Homo sapiens Tryptophan 2,3-dioxygenase (TDO2)

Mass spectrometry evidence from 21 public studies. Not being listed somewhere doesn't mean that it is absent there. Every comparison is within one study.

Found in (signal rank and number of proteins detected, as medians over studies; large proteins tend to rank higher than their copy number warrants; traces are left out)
liver spheroids — #1400 of 5900 (1 study)
THP-1 cells (Homo sapiens with Mycobacterium marinum) — #1900 of 3100 (1 study)
hepatocyte spheroids — #2200 of 3700 (1 study)
hepatocytes — #3100 of 5200 (2 studies, 3000 to 3300)
liver — #3300 of 5600 (5 studies, 2000 to 3700)
THP-1 macrophages — #3100 of 4900 (3 studies, 2200 to 4000)

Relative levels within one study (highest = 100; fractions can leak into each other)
MDA-MB-453 cells 100, BT-549 cells 17, HCC1599 cells 11, HCC1937 cells 10, down to HCC2157 cells 8

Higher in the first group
elafibranor (5x Cmax, 7 days) vs DMSO vehicle [3D spheroids of primary human hepatocytes]: 2.5-fold (n=5)
severe alcohol-related hepatitis vs healthy liver [RIPA-insoluble protein fraction of human liver tissue]: 2.4-fold (n=11)

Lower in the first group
chronic heat stress 39 °C for 1 day vs 37 °C, wild type [human HEK293T cells]: 50-fold (n=3)
lymphocyte-rich hepatocellular carcinoma vs adjacent normal tissue [formalin-fixed paraffin-embedded liver tissue from patients with hepatocellular carcinoma]: 3.3-fold (n=13)
diclofenac (6 h) vs untreated [primary human hepatocytes in culture]: 2.7-fold (n=3)
interleukin-6 plus diclofenac vs interleukin-6 alone (6 h) [primary human hepatocytes in culture]: 2.1-fold (n=3)
MVA infection (12 h) vs mock-infected (12 h) [PMA-differentiated human THP-1 macrophages]: 7.4-fold (n=2)
MVA infection with cytosine arabinoside (12 h) vs mock-infected (12 h) [PMA-differentiated human THP-1 macrophages]: 7.4-fold (n=2)

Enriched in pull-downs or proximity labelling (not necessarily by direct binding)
3D spheres enriched for cancer stem cells vs adherent 2D culture [primary high-grade serous ovarian cancer cells derived from patient ascites and cultured ex vivo]: quantified only in stem-enriched spheres (n=10)

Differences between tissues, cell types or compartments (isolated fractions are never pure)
liver sinusoidal endothelial cells vs hepatocytes [Homo sapiens]: quantified only in Hepatocytes (n=3)

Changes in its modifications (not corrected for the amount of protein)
K110 GlyGly(K) remnant of ubiquitin and ISG15 conjugation (P48775): ISG15 knockdown vs control [lipid droplets isolated from oleic acid-treated, Mycobacterium tuberculosis-infected human THP-1 macrophages]: 3.8-fold lower (n=3)
K228 GlyGly(K) remnant of ubiquitin and ISG15 conjugation (P48775): ISG15 knockdown vs control [lipid droplets isolated from oleic acid-treated, Mycobacterium tuberculosis-infected human THP-1 macrophages]: 1.9-fold lower (n=3)